Title: Rattus norvegicus Slc6a9 – Sodium- and chloride-dependent glycine transporter 1

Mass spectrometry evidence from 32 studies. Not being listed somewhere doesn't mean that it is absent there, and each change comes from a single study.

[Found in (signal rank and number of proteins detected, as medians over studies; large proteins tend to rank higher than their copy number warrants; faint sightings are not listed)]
- spinal cord	no. 590 of 5500 (4 studies, 190 to 1300)
- trigeminal ganglion	no. 690 of 4800 (1 study)
- retina	no. 280 of 690 (1 study)
- cerebellar white matter	no. 800 of 4900 (1 study)
- spinal dorsal horn	no. 590 of 1700 (1 study)
- medial amygdala	no. 1100 of 4500 (1 study)
- brain	no. 1100 of 3200 (6 studies, 690 to 1700)
- nucleus accumbens	no. 1600 of 5900 (2 studies, 1100 to 2100)
- cerebellum molecular layer	no. 1600 of 5100 (1 study)
- cerebral cortex	no. 1500 of 3900 (1 study)
- hippocampus	no. 2000 of 4400 (7 studies, 1100 to 2900)
- frontal cortex	no. 2700 of 5800 (2 studies, 940 to 4500)
- neocortex	no. 2100 of 3300 (1 study)
- lateral septum	no. 2500 of 3800 (1 study)
- medial prefrontal cortex	no. 2900 of 4500 (1 study)
- liver	no. 3100 of 5000 (2 studies, 1500 to 4700)
- cortical neurons	no. 3000 of 4700 (1 study)

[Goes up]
- liver of rats | ZSF1 obese HFpEF vs WKY control | 2.3× (n=5)

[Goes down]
- hippocampus of 8.5-month-old male rats | NHE6 knockout vs wild type | 1.4× (n=7)
- membrane-enriched fraction of rat L6 myoblast cell line differentiated into myotubes | 1 day of differentiation vs undifferentiated myoblasts | 1.3× (n=3)
- membrane-enriched fraction of rat L6 myoblast cell line differentiated into myotubes | 3 days of differentiation vs undifferentiated myoblasts | 1.9× (n=3)

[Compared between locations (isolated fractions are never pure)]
- Rattus norvegicus brain | synaptic vesicle fraction vs synaptosome fraction | 5.6× lower (n=3)
- Rattus norvegicus | brain vs liver | quantified only in brain (n=3)